Caenorhabditis elegans ncbp-1 Nuclear cap-binding protein subunit 1

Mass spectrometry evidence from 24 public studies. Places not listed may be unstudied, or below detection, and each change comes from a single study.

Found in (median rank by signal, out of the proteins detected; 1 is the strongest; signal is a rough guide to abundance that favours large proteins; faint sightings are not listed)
embryo	#530 of 1900 (1 study)
young adult	#1100 of 5200 (2 studies, 870 to 1400)
dauer larva	#940 of 3100 (1 study)
larva	#970 of 3300 (1 study)
L4 larva	#1500 of 6000 (1 study)
whole animal	#1300 of 4700 (4 studies, 1300 to 1500)
gonad	#1100 of 2500 (1 study)
whole organism	#1700 of 4500 (5 studies, 1500 to 2400)
whole body	#2200 of 5100 (7 studies, 1200 to 3200)
gravid adult	#1900 of 3400 (1 study)

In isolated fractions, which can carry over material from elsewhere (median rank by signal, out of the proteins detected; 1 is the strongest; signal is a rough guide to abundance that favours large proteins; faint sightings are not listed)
whole-animal lysate, insoluble fraction	#740 of 2700 (1 study)

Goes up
day 6 vs day 0, wild type [insoluble protein aggregates from Caenorhabditis elegans]: 1.6x (n=3)
day 15 vs day 1 of adulthood, wild type [whole adult C. elegans worms]: 1.5x (n=4)

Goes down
added Sip1 vs no added chaperone [soluble fraction of lysate from non-synchronized hsp-17 deletion Caenorhabditis elegans heated at 37 °C]: 2.1x (n=4)
daf-2(e1370) vs wild type, both at day 15 of adulthood [whole adult C. elegans worms]: 2.1x (n=4)
rpn-6 RNAi vs empty vector RNAi [whole day 5 adult Caenorhabditis elegans worms]: quantified only in Vector RNAi (n=3)

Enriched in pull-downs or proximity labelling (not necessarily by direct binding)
SUT-1::GFP pull-down vs control beads, RNase-treated extract [anti-GFP pull-downs from RNase-treated embryo extracts of C. elegans expressing SUT-1::GFP]: quantified only in SUT-1 GFP IP (n=3)
Hsp16.2 pull-down vs pre-immune serum control, at 20 °C [antiserum co-immunoprecipitations from lysate of mixed-stage Caenorhabditis elegans worms]: 2.4x (n=3)
Sip1 pull-down vs pre-immune serum control, at 37 °C [antiserum co-immunoprecipitations from lysate of mixed-stage Caenorhabditis elegans worms]: 3.1x (n=3)
Hsp16.2 pull-down vs pre-immune serum control, at 37 °C [antiserum co-immunoprecipitations from lysate of mixed-stage Caenorhabditis elegans worms]: 3.4x (n=3)

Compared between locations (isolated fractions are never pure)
gonad vs intestine, single-worm tissue [Caenorhabditis elegans]: 8.5x higher (n=6)
gonad vs intestine, tissue pooled from five worms [Caenorhabditis elegans]: 1.8x higher (n=4)